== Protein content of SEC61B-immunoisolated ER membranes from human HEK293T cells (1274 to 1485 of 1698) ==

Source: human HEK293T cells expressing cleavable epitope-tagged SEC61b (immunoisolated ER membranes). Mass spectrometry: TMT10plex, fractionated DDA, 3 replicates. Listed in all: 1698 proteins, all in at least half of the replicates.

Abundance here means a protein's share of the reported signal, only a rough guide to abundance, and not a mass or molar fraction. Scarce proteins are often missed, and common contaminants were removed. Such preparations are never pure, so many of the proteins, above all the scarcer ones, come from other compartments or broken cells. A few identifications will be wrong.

Rank,Gene name,Accession,Protein,Amount (ppm),Known location
1274,PDLIM7,Q9NR12,PDZ and LIM domain protein 7,19,cytoplasm and cytoskeleton
1275,TUBGCP5,Q96RT8,Gamma-tubulin complex component 5,19,cytoplasm and cytoskeleton
1276,GIT2,Q14161,ARF GTPase-activating protein GIT2,19,
1277,UBE2I,P63279,SUMO-conjugating enzyme UBC9,19,nucleus and cytoplasm
1278,CDK7,P50613,Cyclin-dependent kinase 7,19,nucleus and cytoplasm
1279,PRCP,P42785,Lysosomal Pro-X carboxypeptidase,19,lysosome
1280,SLC41A1,Q8IVJ1,Solute carrier family 41 member 1,19,cell membrane and basolateral cell membrane
1281,YRDC,Q86U90,Threonylcarbamoyl-AMP synthase,19,cytoplasm and mitochondrion
1282,ANKRD11,Q6UB99,Ankyrin repeat domain-containing protein 11,19,nucleus
1283,CYB5R4,Q7L1T6,Cytochrome b5 reductase 4,19,endoplasmic reticulum
1284,STX10,O60499,Syntaxin-10,19,Golgi
1285,SMTN,P53814,Smoothelin,19,cytoplasm and cytoskeleton
1286,MTHFS,P49914,5-formyltetrahydrofolate cyclo-ligase,19,cytoplasm
1287,B2M,P61769,Beta-2-microglobulin,19,secreted and cell surface
1288,GDPD1,Q8N9F7,Lysophospholipase D GDPD1,18,cytoplasm and membrane
1289,GFPT2,O94808,Glutamine--fructose-6-phosphate aminotransferase [isomerizing] 2,18,
1290,PLIN2,Q99541,Perilipin-2,18,membrane and lipid droplet
1291,NDST1,P52848,Bifunctional heparan sulfate N-deacetylase/N-sulfotransferase 1,18,Golgi
1292,CXADR,P78310,Coxsackievirus and adenovirus receptor,18,cell membrane and basolateral cell membrane
1293,SLC5A6,Q9Y289,Sodium-dependent multivitamin transporter,18,cell membrane and apical cell membrane
1294,MRPL13,Q9BYD1,Large ribosomal subunit protein uL13m,18,mitochondrion
1295,COA1,Q9GZY4,Cytochrome c oxidase assembly factor 1 homolog,18,mitochondrion
1296,DDX49,Q9Y6V7,Probable ATP-dependent RNA helicase DDX49,18,nucleus and nucleolus
1297,RAB24,Q969Q5,Ras-related protein Rab-24,18,cytoplasm and cytosol
1298,ARAF,P10398,Serine/threonine-protein kinase A-Raf,18,
1299,MRPL28,Q13084,Large ribosomal subunit protein bL28m,18,mitochondrion
1300,TMEM237,Q96Q45,Transmembrane protein 237,18,membrane and cell projection
1301,BTN2A1,Q7KYR7,Butyrophilin subfamily 2 member A1,18,membrane
1302,SMG6,Q86US8,Telomerase-binding protein EST1A,18,nucleus and nucleolus
1303,FRRS1L,Q9P0K9,DOMON domain-containing protein FRRS1L,18,cell membrane and synapse
1304,MANEAL,Q5VSG8,"Glycoprotein endo-alpha-1,2-mannosidase-like protein",18,Golgi
1305,MBTD1,Q05BQ5,MBT domain-containing protein 1,18,nucleus and chromosome
1306,CNTN1,Q12860,Contactin-1,18,cell membrane
1307,VEZT,Q9HBM0,Vezatin,18,cell membrane and cell projection
1308,NME3,Q13232,Nucleoside diphosphate kinase 3,17,mitochondrion and cytoplasm
1309,CLYBL,Q8N0X4,"Citramalyl-CoA lyase, mitochondrial",17,mitochondrion
1310,NECTIN3,Q9NQS3,Nectin-3,17,cell membrane and postsynaptic cell membrane
1311,ZBTB14,O43829,Zinc finger and BTB domain-containing protein 14,17,nucleus
1312,MFN1,Q8IWA4,Mitofusin-1,17,mitochondrion and cytoplasm
1313,FAT4,Q6V0I7,Protocadherin Fat 4,17,membrane
1314,RB1CC1,Q8TDY2,RB1-inducible coiled-coil protein 1,17,nucleus and cytoplasm
1315,MAN2A2,P49641,Alpha-mannosidase 2x,17,Golgi
1316,MPP1,Q00013,55 kDa erythrocyte membrane protein,17,cell membrane and cell projection
1317,TMEM38A,Q9H6F2,Trimeric intracellular cation channel type A,17,sarcoplasmic reticulum membrane and nucleus
1318,SDC2,P34741,Syndecan-2,17,membrane
1319,SLITRK5,O94991,SLIT and NTRK-like protein 5,17,membrane
1320,TACO1,Q9BSH4,Translational activator of cytochrome c oxidase 1,17,mitochondrion
1321,FEM1B,Q9UK73,Protein fem-1 homolog B,17,cytoplasm and nucleus
1322,FLT1,P17948,Vascular endothelial growth factor receptor 1,17,cell membrane and endosome
1323,SUCO,Q9UBS9,SUN domain-containing ossification factor,17,rough endoplasmic reticulum membrane
1324,TUSC3,Q13454,Dolichyl-diphosphooligosaccharide--protein glycosyltransferase subunit TUSC3,17,endoplasmic reticulum
1325,PAPSS2,O95340,Bifunctional 3'-phosphoadenosine 5'-phosphosulfate synthase 2,17,
1326,ZNHIT6,Q9NWK9,Box C/D snoRNA protein 1,17,
1327,PTPRG,P23470,Receptor-type tyrosine-protein phosphatase gamma,17,membrane
1328,COPE,O14579,Coatomer subunit epsilon,17,cytoplasm and Golgi
1329,EPHA7,Q15375,Ephrin type-A receptor 7,17,cell membrane
1330,SMYD5,Q6GMV2,Protein-lysine N-trimethyltransferase SMYD5,17,cytoplasm
1331,EPHA3,P29320,Ephrin type-A receptor 3,17,cell membrane and secreted
1332,VANGL2,Q9ULK5,Vang-like protein 2,16,cell membrane
1333,ZNF696,Q9H7X3,Zinc finger protein 696,16,nucleus
1334,PIEZO1,Q92508,Piezo-type mechanosensitive ion channel component 1,16,endoplasmic reticulum and cell membrane
1335,PLA2G15,Q8NCC3,Lysosomal phospholipase A and acyltransferase,16,lysosome and secreted
1336,ATP6V0D2,Q8N8Y2,V-type proton ATPase subunit d 2,16,
1337,UBE2J2,Q8N2K1,Ubiquitin-conjugating enzyme E2 J2,16,endoplasmic reticulum
1338,LRRC8E,Q6NSJ5,Volume-regulated anion channel subunit LRRC8E,16,cell membrane and endoplasmic reticulum
1339,CPE,P16870,Carboxypeptidase E,16,cytoplasmic vesicle and secretory vesicle
1340,CEP97,Q8IW35,Centrosomal protein of 97 kDa,16,cytoplasm and cytoskeleton
1341,RPGRIP1L,Q68CZ1,Protein fantom,16,cytoplasm and cytoskeleton
1342,ARSB,P15848,Arylsulfatase B,16,lysosome and cell surface
1343,FAM171B,Q6P995,Protein FAM171B,16,cytoplasmic granule and membrane
1344,TTC14,Q96N46,Tetratricopeptide repeat protein 14,16,
1345,IL6ST,P40189,Interleukin-6 receptor subunit beta,16,cell membrane and secreted
1346,TACC2,O95359,Transforming acidic coiled-coil-containing protein 2,16,cytoplasm and nucleus
1347,TRIM27,P14373,Zinc finger protein RFP,16,nucleus and cytoplasm
1348,TM9SF1,O15321,Transmembrane 9 superfamily member 1,16,lysosome and cytoplasmic vesicle
1349,FAIM,Q9NVQ4,Fas apoptotic inhibitory molecule 1,15,cytoplasm
1350,PON2,Q15165,Serum paraoxonase/arylesterase 2,15,membrane
1351,ELF1,P32519,ETS-related transcription factor Elf-1,15,nucleus
1352,AGAP1,Q9UPQ3,"Arf-GAP with GTPase, ANK repeat and PH domain-containing protein 1",15,cytoplasm
1353,IDH3G,P51553,"Isocitrate dehydrogenase [NAD] subunit gamma, mitochondrial",15,mitochondrion
1354,SLC9A6,Q92581,Sodium/hydrogen exchanger 6,15,endosome membrane and recycling endosome membrane
1355,SEC11C,Q9BY50,Signal peptidase complex catalytic subunit SEC11C,15,endoplasmic reticulum
1356,USP48,Q86UV5,Ubiquitin carboxyl-terminal hydrolase 48,15,cytoplasm and nucleus
1357,ELP3,Q9H9T3,Elongator complex protein 3,15,cytoplasm and nucleus
1358,BTN2A2,Q8WVV5,Butyrophilin subfamily 2 member A2,15,membrane
1359,LPP,Q93052,Lipoma-preferred partner,15,nucleus and cytoplasm
1360,TMEM161A,Q9NX61,Transmembrane protein 161A,15,membrane
1361,LRIG2,O94898,Leucine-rich repeats and immunoglobulin-like domains protein 2,15,cell membrane and cytoplasm
1362,KCTD10,Q9H3F6,BTB/POZ domain-containing adapter for CUL3-mediated RhoA degradation protein 3,15,nucleus
1363,ARHGAP10,A1A4S6,Rho GTPase-activating protein 10,15,cytoplasm and perinuclear region
1364,QTRT1,Q9BXR0,Queuine tRNA-ribosyltransferase catalytic subunit 1,15,cytoplasm and mitochondrion
1365,RETREG2,Q8NC44,Reticulophagy regulator 2,15,endoplasmic reticulum
1366,SVIL,O95425,Supervillin,15,cell membrane and cytoplasm
1367,NDST2,P52849,Bifunctional heparan sulfate N-deacetylase/N-sulfotransferase 2,15,Golgi
1368,NAGK,Q9UJ70,N-acetyl-D-glucosamine kinase,15,
1369,VPS13D,Q5THJ4,Intermembrane lipid transfer protein VPS13D,15,
1370,OTUD6B,Q8N6M0,Deubiquitinase OTUD6B,15,
1371,NXN,Q6DKJ4,Nucleoredoxin,15,cytoplasm and cytosol
1372,CNTRL,Q7Z7A1,Centriolin,15,cytoplasm and cytoskeleton
1373,PEBP1,P30086,Phosphatidylethanolamine-binding protein 1,15,cytoplasm
1374,ITGA4,P13612,Integrin alpha-4,15,membrane
1375,EFR3A,Q14156,Protein EFR3 homolog A,14,cell membrane and cytoplasm
1376,SSH2,Q76I76,Protein phosphatase Slingshot homolog 2,14,cytoplasm and cytoskeleton
1377,EBF3,Q9H4W6,Transcription factor COE3,14,nucleus
1378,RAB29,O14966,Ras-related protein Rab-7L1,14,cell membrane and cytoplasm
1379,MAPK14,Q16539,Mitogen-activated protein kinase 14,14,cytoplasm and nucleus
1380,KIF16B,Q96L93,Kinesin-like protein KIF16B,14,cytoplasm and cytoskeleton
1381,TBL1X,O60907,F-box-like/WD repeat-containing protein TBL1X,14,nucleus
1382,PIGG,Q5H8A4,"GPI ethanolamine phosphate transferase 2, catalytic subunit",14,endoplasmic reticulum
1383,UBN1,Q9NPG3,Ubinuclein-1,14,nucleus and nucleoplasm
1384,C1orf198,Q9H425,Uncharacterized protein C1orf198,14,cytoplasm
1385,PPP2R5C,Q13362,Serine/threonine-protein phosphatase 2A 56 kDa regulatory subunit gamma isoform,14,nucleus and chromosome
1386,SLC30A7,Q8NEW0,Zinc transporter 7,14,Golgi and cytoplasmic vesicle
1387,CHRNA5,P30532,Neuronal acetylcholine receptor subunit alpha-5,14,synaptic cell membrane and cell membrane
1388,ABCC1,P33527,Multidrug resistance-associated protein 1,14,cell membrane and basolateral cell membrane
1389,CBX2,Q14781,Chromobox protein homolog 2,14,nucleus and chromosome
1390,NID2,Q14112,Nidogen-2,14,secreted and extracellular space
1391,DUSP11,O75319,RNA/RNP complex-1-interacting phosphatase,14,nucleus
1392,NEO1,Q92859,Neogenin,14,cell membrane
1393,FAM171A1,Q5VUB5,Protein FAM171A1,14,cell membrane
1394,FRRS1,Q6ZNA5,Ferric-chelate reductase 1,14,membrane
1395,RAB23,Q9ULC3,Ras-related protein Rab-23,14,cell membrane and cytoplasm
1396,DLGAP4,Q9Y2H0,Disks large-associated protein 4,14,membrane
1397,ANKMY2,Q8IV38,Ankyrin repeat and MYND domain-containing protein 2,14,cell projection and cilium
1398,NCR3LG1,Q68D85,Natural cytotoxicity triggering receptor 3 ligand 1,13,cell membrane
1399,PRKD2,Q9BZL6,Serine/threonine-protein kinase D2,13,cytoplasm and cell membrane
1400,LANCL1,O43813,Glutathione S-transferase LANCL1,13,cytoplasm and cell membrane
1401,AGTRAP,Q6RW13,Type-1 angiotensin II receptor-associated protein,13,endoplasmic reticulum and Golgi
1402,WIZ,O95785,Protein Wiz,13,nucleus
1403,ADISSP,Q9GZN8,Adipose-secreted signaling protein,13,secreted
1404,PPP1R3F,Q6ZSY5,Protein phosphatase 1 regulatory subunit 3F,13,membrane
1405,MED24,O75448,Mediator of RNA polymerase II transcription subunit 24,13,nucleus
1406,KLHL7,Q8IXQ5,Kelch-like protein 7,13,nucleus and cytoplasm
1407,CLSTN1,O94985,Calsyntenin-1,13,postsynaptic cell membrane and endoplasmic reticulum
1408,MEAK7,Q6P9B6,MTOR-associated protein MEAK7,13,membrane and cytoplasm
1409,KDM5B,Q9UGL1,Lysine-specific demethylase 5B,13,nucleus
1410,ARHGEF28,Q8N1W1,Rho guanine nucleotide exchange factor 28,13,cytoplasm and cell membrane
1411,GRAMD1B,Q3KR37,Protein Aster-B,13,endoplasmic reticulum and cell membrane
1412,SNRPD1,P62314,Small nuclear ribonucleoprotein Sm D1,13,cytoplasm and cytosol
1413,KLHL9,Q9P2J3,Kelch-like protein 9,13,
1414,TTC7B,Q86TV6,Tetratricopeptide repeat protein 7B,13,cytoplasm and cytosol
1415,MFF,Q9GZY8,Mitochondrial fission factor,13,mitochondrion and peroxisome
1416,ARFGAP3,Q9NP61,ADP-ribosylation factor GTPase-activating protein 3,13,cytoplasm and Golgi
1417,BCAR1,P56945,Breast cancer anti-estrogen resistance protein 1,13,cell junction and focal adhesion
1418,RC3H2,Q9HBD1,Roquin-2,13,cytoplasm and p-body
1419,NIT2,Q9NQR4,Omega-amidase NIT2,12,cytoplasm
1420,SLC16A2,P36021,Monocarboxylate transporter 8,12,cell membrane and apical cell membrane
1421,NUDT2,P50583,Bis(5'-nucleosyl)-tetraphosphatase [asymmetrical],12,
1422,SLC35E1,Q96K37,Solute carrier family 35 member E1,12,membrane
1423,FAM234A,Q9H0X4,Protein FAM234A,12,membrane
1424,MRS2,Q9HD23,"Magnesium transporter MRS2 homolog, mitochondrial",12,mitochondrion
1425,GOSR1,O95249,Golgi SNAP receptor complex member 1,12,Golgi
1426,FAM169A,Q9Y6X4,Soluble lamin-associated protein of 75 kDa,12,nucleus
1427,TOLLIP,Q9H0E2,Toll-interacting protein,12,cytoplasm and endosome
1428,SEPTIN10,Q9P0V9,Septin-10,12,cytoplasm and cytoskeleton
1429,PEDS1,A5PLL7,Plasmanylethanolamine desaturase 1,12,endoplasmic reticulum
1430,ING3,Q9NXR8,Inhibitor of growth protein 3,12,nucleus
1431,DGLUCY,Q7Z3D6,"D-glutamate cyclase, mitochondrial",12,mitochondrion
1432,PXMP4,Q9Y6I8,Peroxisomal membrane protein 4,12,peroxisome
1433,ERBB2,P04626,Receptor tyrosine-protein kinase erbB-2,12,cell membrane and cell projection
1434,ABRAXAS2,Q15018,BRISC complex subunit Abraxas 2,11,cytoplasm and nucleus
1435,UNC5B,Q8IZJ1,Netrin receptor UNC5B,11,cell membrane and membrane raft
1436,DISC1,Q9NRI5,Disrupted in schizophrenia 1 protein,11,cytoplasm and cytoskeleton
1437,HLA-DQB1,P01920,"HLA class II histocompatibility antigen, DQ beta 1 chain",11,cell membrane and endoplasmic reticulum
1438,BLTP3B,A0JNW5,Bridge-like lipid transfer protein family member 3B,11,cytoplasm and cytosol
1439,EPHB4,P54760,Ephrin type-B receptor 4,11,cell membrane
1440,RNF123,Q5XPI4,E3 ubiquitin-protein ligase RNF123,11,cytoplasm
1441,IL1RAP,Q9NPH3,Interleukin-1 receptor accessory protein,11,cell membrane and secreted
1442,ZNF644,Q9H582,Zinc finger protein 644,11,nucleus
1443,ENGASE,Q8NFI3,Cytosolic endo-beta-N-acetylglucosaminidase,11,cytoplasm and cytosol
1444,PEX10,O60683,Peroxisome biogenesis factor 10,11,peroxisome
1445,FLYWCH2,Q96CP2,FLYWCH family member 2,11,
1446,PARP2,Q9UGN5,Poly [ADP-ribose] polymerase 2,11,nucleus and chromosome
1447,SNAPC2,Q13487,snRNA-activating protein complex subunit 2,11,nucleus
1448,ZNF593,O00488,Zinc finger protein 593,11,nucleus and nucleolus
1449,TMEM134,Q9H6X4,Transmembrane protein 134,11,membrane and cytoplasm
1450,VRK3,Q8IV63,Serine/threonine-protein kinase VRK3,11,nucleus and cytoplasm
1451,BRCA1,P38398,Breast cancer type 1 susceptibility protein,11,nucleus and chromosome
1452,RP2,O75695,Protein XRP2,11,cell membrane and cell projection
1453,PISD,Q9UG56,"Phosphatidylserine decarboxylase proenzyme, mitochondrial",11,mitochondrion and cytoplasm
1454,RELT,Q969Z4,Tumor necrosis factor receptor superfamily member 19L,11,cell membrane and cytoplasm
1455,UBE2E3,Q969T4,Ubiquitin-conjugating enzyme E2 E3,10,nucleus and cytoplasm
1456,TP53I11,O14683,Tumor protein p53-inducible protein 11,10,membrane
1457,NBR1,Q14596,Next to BRCA1 gene 1 protein,10,cytoplasm and cytoplasmic vesicle
1458,FIGNL1,Q6PIW4,Fidgetin-like protein 1,10,nucleus and cytoplasm
1459,PRKD3,O94806,Serine/threonine-protein kinase D3,10,cytoplasm and membrane
1460,HIPK1,Q86Z02,Homeodomain-interacting protein kinase 1,10,nucleus and cytoplasm
1461,WDR24,Q96S15,GATOR2 complex protein WDR24,10,lysosome
1462,SIRT2,Q8IXJ6,NAD-dependent protein deacetylase sirtuin-2,10,nucleus and cytoplasm
1463,CUTA,O60888,Protein CutA,10,
1464,PSAP,P07602,Prosaposin,10,lysosome and secreted
1465,STMN3,Q9NZ72,Stathmin-3,10,Golgi and cell projection
1466,SERINC1,Q9NRX5,Serine incorporator 1,9.9,endoplasmic reticulum
1467,YIPF3,Q9GZM5,Protein YIPF3,9.8,cell membrane and cytoplasm
1468,MAPK12,P53778,Mitogen-activated protein kinase 12,9.8,cytoplasm and nucleus
1469,SLC1A3,P43003,Excitatory amino acid transporter 1,9.8,cell membrane
1470,TPCN1,Q9ULQ1,Two pore channel protein 1,9.7,lysosome and endosome membrane
1471,USP6NL,Q92738,USP6 N-terminal-like protein,9.6,Golgi and cytoplasmic vesicle
1472,MBLAC2,Q68D91,Acyl-coenzyme A thioesterase MBLAC2,9.5,endoplasmic reticulum and cell membrane
1473,RNF10,Q8N5U6,E3 ubiquitin-protein ligase RNF10,9.5,cytoplasm and nucleus
1474,PDP2,Q9P2J9,"[Pyruvate dehydrogenase [acetyl-transferring]]-phosphatase 2, mitochondrial",9.4,mitochondrion
1475,EPB41L5,Q9HCM4,Band 4.1-like protein 5,9.3,cytoplasm and cell junction
1476,ITGB5,P18084,Integrin beta-5,9.3,cell membrane
1477,ATP13A3,Q9H7F0,Polyamine-transporting ATPase 13A3,9.2,recycling endosome membrane and early endosome membrane
1478,MAP3K1,Q13233,Mitogen-activated protein kinase kinase kinase 1,9.2,
1479,GGT7,Q9UJ14,Glutathione hydrolase 7,9.1,membrane
1480,CEP57,Q86XR8,Centrosomal protein of 57 kDa,9.1,nucleus and cytoplasm
1481,RAVER1,Q8IY67,Ribonucleoprotein PTB-binding 1,9.1,nucleus and cytoplasm
1482,UBXN6,Q9BZV1,UBX domain-containing protein 6,9,cytoplasm and cytosol
1483,COG2,Q14746,Conserved oligomeric Golgi complex subunit 2,9,Golgi
1484,STK17B,O94768,Serine/threonine-protein kinase 17B,9,nucleus and cell membrane
1485,SERINC3,Q13530,Serine incorporator 3,9,cell membrane and Golgi